**Luminal PsbO-APEX2 versus cytoplasmic Zwf-APEX2 proximity labelling in Synechocystis sp. PCC 6803 (1 to 156 of 312)**

Two Synechocystis sp. PCC 6803 strains carried the peroxidase APEX2 fused to different proteins: PsbO, a luminal subunit of the photosystem II oxygen-evolving complex, and Zwf (glucose-6-phosphate dehydrogenase), a cytoplasmic enzyme. Both were treated with biotin phenol and hydrogen peroxide, and the biotin-tagged proteins near each bait were pulled down with streptavidin. Setting the two side by side separates luminal neighbours from proteins that PsbO-APEX2 may tag in the cytoplasm before import.

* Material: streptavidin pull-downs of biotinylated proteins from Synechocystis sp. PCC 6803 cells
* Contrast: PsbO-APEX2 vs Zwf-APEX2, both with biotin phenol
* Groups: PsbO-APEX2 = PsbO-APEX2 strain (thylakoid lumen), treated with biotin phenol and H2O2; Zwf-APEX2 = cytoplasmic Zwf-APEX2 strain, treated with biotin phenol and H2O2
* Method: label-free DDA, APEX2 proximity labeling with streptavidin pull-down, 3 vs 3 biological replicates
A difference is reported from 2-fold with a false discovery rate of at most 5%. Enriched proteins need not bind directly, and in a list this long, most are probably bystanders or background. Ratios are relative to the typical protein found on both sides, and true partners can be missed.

Of 1368 proteins tested, 312 were enriched.

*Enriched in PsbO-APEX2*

| id | protein | fold change |
| --- | --- | --- |
| sll0408 | Putative thylakoid lumen peptidyl-prolyl cis-trans isomerase sll0408 | 520-fold |
| psbU | Photosystem II extrinsic protein U | 170-fold |
| sll1784 | periplasmic protein, function unknown | 160-fold |
| slr1796 | Thylakoid membrane protein slr1796 | 130-fold |
| petA | Cytochrome f | 120-fold |
| sll1680 | peptide-methionine (R)-S-oxide reductase | 110-fold |
| sll1770 | Uncharacterized protein sll1770 | 110-fold |
| psbO | Photosystem II extrinsic protein O | 100-fold |
| sll1667 | periplasmic protein, similar to mitochondrial outer membrane 72K protein | 92-fold |
| slr1331 | periplasmic processing protease | 86-fold |
| hhoA | Putative serine protease HhoA | 83-fold |
| sll0777 | putative carboxypeptidase | 71-fold |
| slr1273 | Slr1273 protein | 70-fold |
| sll1783 | Uncharacterized protein sll1783 | 69-fold |
| txlA | Thiol:disulfide interchange protein TxlA homolog | 66-fold |
| slr1579 | Slr1579 protein | 66-fold |
| sll0254 | probable phytoene dehydrogenase Rieske iron-sulfur component | 59-fold |
| sll1071 | Sll1071 protein | 56-fold |
| ctaC | Cytochrome c oxidase subunit 2 | 56-fold |
| slr1624 | Slr1624 protein | 55-fold |
| sll1613 | Uncharacterized protein sll1613 | 54-fold |
| slr0191 | amidase enhancer, periplasmic protein | 54-fold |
| flpA | Protein FLAP1 homolog A | 49-fold |
| sll0148 | Sll0148 protein | 47-fold |
| sll1737 | Tic20 family protein | 47-fold |
| sll1390 | Sll1390 protein | 45-fold |
| sll0630 | unknown protein | 42-fold |
| sll0301 | Sll0301 protein | 42-fold |
| sll0443 | unknown protein | 41-fold |
| sll0470 | Sll0470 protein | 40-fold |
| sll0274 | Sll0274 protein | 40-fold |
| psbQ | CyanoQ | 40-fold |
| slr1409 | WD repeat-containing protein slr1409 | 39-fold |
| psbP | CyanoP | 37-fold |
| slr0559 | periplasmic binding protein of ABC transporter for natural amino acids | 36-fold |
| sll1699 | oligopeptide-binding protein of oligopeptide ABC transporter | 35-fold |
| psbV | Photosystem II extrinsic protein V | 34-fold |
| slr1196 | periplasmic protein, function unknown | 33-fold |
| sll0224 | amino-acid ABC transporter binding protein | 33-fold |
| slr1944 | periplasmic protein, function unknown | 33-fold |
| slr1173 | Slr1173 protein | 32-fold |
| slr2004 | periplasmic protein, function unknown | 32-fold |
| sll0319 | periplasmic protein, function unknown | 31-fold |
| slr1160 | periplasmic protein, function unknown | 31-fold |
| petC2 | Cytochrome b6-f complex iron-sulfur subunit 2 | 31-fold |
| slr1924 | D-alanyl-D-alanine carboxypeptidase, periplasmic protein | 30-fold |
| sll1053 | Sll1053 protein | 27-fold |
| minC | Probable septum site-determining protein MinC | 27-fold |
| slr1751 | periplasmic carboxyl-terminal protease | 26-fold |
| ycf48 | Photosystem II assembly lipoprotein Ycf48 | 26-fold |
| slr1962 | probable extracellular solute-binding protein | 25-fold |
| sll0066 | unknown protein | 25-fold |
| slr0280 | Slr0280 protein | 24-fold |
| sll1314 | putative C4-dicarboxylase binding protein, periplasmic protein | 23-fold |
| psb27 | Photosystem II lipoprotein Psb27 | 23-fold |
| slr1968 | unknown protein | 23-fold |
| dspA | Drug sensory protein A | 22-fold |
| slr1721 | Slr1721 protein | 22-fold |
| nhaS1 | Low-affinity Na(+)/H(+) antiporter NhaS1 | 21-fold |
| sll0227 | Probable peptidyl-prolyl cis-trans isomerase sll0227 | 21-fold |
| sll0325 | Sll0325 protein | 21-fold |
| slr0243 | Slr0243 protein | 20-fold |
| rplU | Large ribosomal subunit protein bL21 | 19-fold |
| psbL | Photosystem II reaction center protein L | 19-fold |
| sll0837 | periplasmic protein, function unknown | 19-fold |
| sll1315 | unknown protein | 18-fold |
| sll1220 | putative diaphorase subunit of the bidirectional hydrogenase | 18-fold |
| msrA2 | Peptide methionine sulfoxide reductase MsrA 2 | 18-fold |
| sll0997 | Probable thylakoid lumen protein sll0997 | 17-fold |
| sll1872 | transcriptional regulator | 17-fold |
| ccsB | Cytochrome c biogenesis protein CcsB | 16-fold |
| slr1263 | Slr1263 protein | 16-fold |
| sll0188 | unknown protein | 15-fold |
| sll0931 | Sll0931 protein | 15-fold |
| sll0314 | periplasmic protein, function unknown | 14-fold |
| slr1106 | prohibitin | 13-fold |
| slr1644 | Slr1644 protein | 13-fold |
| slr1821 | Putative zinc metalloprotease slr1821 | 13-fold |
| futA2 | Iron uptake protein A2 | 13-fold |
| sll1358 | putative oxalate decarboxylase, periplasmic protein | 12-fold |
| slr0640 | two-component sensor histidine kinase | 12-fold |
| slr1431 | Slr1431 protein | 12-fold |
| psaL | Photosystem I reaction center subunit XI | 12-fold |
| slr1247 | phosphate-binding periplasmic protein precursor (PBP) | 12-fold |
| slr0818 | Slr0818 protein | 11-fold |
| glsA | Glutaminase | 11-fold |
| sll5034 | Sll5034 protein | 11-fold |
| sll0034 | putative carboxypeptidase | 11-fold |
| sll1481 | ABC-transporter membrane fusion protein | 11-fold |
| slr0575 | Thylakoid membrane protein slr0575 | 11-fold |
| sll1104 | periplasmic substrate-binding protein of a TRAP-type permease that mediates sodium-dependent glutamate transport GtrC | 11-fold |
| slr1277 | pilus assembly protein homologous to general secretion pathway protein D | 11-fold |
| slr2018 | unknown protein | 10-fold |
| sodB | Superoxide dismutase [Fe] | 10-fold |
| ftsH2 | ATP-dependent zinc metalloprotease FtsH 2 | 9.9-fold |
| slr0401 | periplasmic polyamine-binding protein of ABC transporter | 9.7-fold |
| slr1897 | periplasmic sugar-binding protein of ABC transporter | 9.3-fold |
| sll1785 | periplasmic protein, function unknown | 9.2-fold |
| sll0008 | unknown protein | 9.1-fold |
| sll1369 | putative peptidase | 8.7-fold |
| slr1668 | periplasmic protein, function unknown (target gene of sycrp1) | 8.3-fold |
| slr1194 | Slr1194 protein | 8-fold |
| slr1761 | FKBP-type peptidyl-prolyl cis-trans isomerase, periplasmic protein | 7.9-fold |
| argS | Arginine--tRNA ligase | 7.9-fold |
| cry | Cryptochrome DASH | 7.8-fold |
| sll1925 | Sll1925 protein | 7.7-fold |
| slr1232 | unknown protein | 7.6-fold |
| slr2011 | Slr2011 protein | 7.5-fold |
| sll1306 | periplasmic protein, function unknown | 7.5-fold |
| slr1506 | Slr1506 protein | 7.5-fold |
| slr1681 | unknown protein | 7.5-fold |
| sll1702 | Ycf51-like protein | 7.3-fold |
| slr6039 | Slr6039 protein | 7.3-fold |
| sll1292 | two-component response regulator CheY subfamily | 7.3-fold |
| sll1911 | Sll1911 protein | 7-fold |
| sll0173 | virginiamycin B hydrolase, periplasmic protein | 6.9-fold |
| sll1695 | pilin polypeptide PilA2 | 6.9-fold |
| sll1837 | periplasmic protein, function unknown | 6.8-fold |
| sll1949 | unknown protein | 6.7-fold |
| hliD | High light-inducible protein HliD | 6.5-fold |
| ftsH3 | ATP-dependent zinc metalloprotease FtsH 3 | 6.3-fold |
| slr0442 | unknown protein | 6.3-fold |
| slr1972 | Uncharacterized PIN and TRAM-domain containing protein slr1972 | 6.2-fold |
| sll0149 | Sll0149 protein | 6.2-fold |
| sll0293 | unknown protein | 6.2-fold |
| slr0872 | Slr0872 protein | 6-fold |
| slr0483 | Slr0483 protein | 5.8-fold |
| apcB | Allophycocyanin beta chain | 5.8-fold |
| sll0814 | Sll0814 protein | 5.7-fold |
| sll0910 | unknown protein | 5.6-fold |
| ssl2814 | unknown protein | 5.5-fold |
| slr1710 | penicillin-binding protein | 5.5-fold |
| sll0645 | unknown protein | 5.4-fold |
| ftsH4 | ATP-dependent zinc metalloprotease FtsH 4 | 5.3-fold |
| slr0439 | unknown protein | 5.3-fold |

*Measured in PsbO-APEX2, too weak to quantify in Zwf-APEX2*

| gene or accession | name | replicates detected |
| --- | --- | --- |
| ctpA | Carboxyl-terminal-processing protease | 3/3 |
| sll1123 | Sll1123 protein | 3/3 |
| sll0221 | bacterioferritin comigratory protein | 3/3 |
| sll0886 | Sll0886 protein | 3/3 |
| sll5033 | Sll5033 protein | 3/3 |
| sll1835 | periplasmic protein, function unknown | 3/3 |
| slr1271 | probable UDP-N-acetyl-D-mannosaminuronic acid transferase | 3/3 |
| lepB1 | Probable signal peptidase I-1 | 3/3 |
| sll0222 | putative purple acid phosphatase | 3/3 |
| sll0064 | periplasmic protein, putative polar amino acid transport system substrate-binding protein | 3/3 |
| slr1406 | periplasmic protein, function unknown | 3/3 |
| sll0141 | Sll0141 protein | 3/3 |
| slr0431 | Slr0431 protein | 3/3 |
| sppA | Protease 4 | 3/3 |
| sll1167 | unknown protein | 3/3 |
| slr1338 | Slr1338 protein | 3/3 |
| sll0914 | unknown protein | 3/3 |
| sll1020 | probable glycosyltransferase | 3/3 |
| slr0257 | periplasmic carboxyl-terminal protease | 3/3 |
| slr1799 | Slr1799 protein | 3/3 |
| slr1704 | Slr1704 protein | 3/3 |

Top-ranked proteins include a putative thylakoid-lumen peptidyl-prolyl isomerase, PsbU, PsbO, cytochrome f, the thiol-disulfide protein TxlA and the protease HhoA, consistent with the luminal side of the thylakoid. Many others are signal-peptide proteins annotated as periplasmic, a compartment whose protein set overlaps with the lumen in cyanobacteria.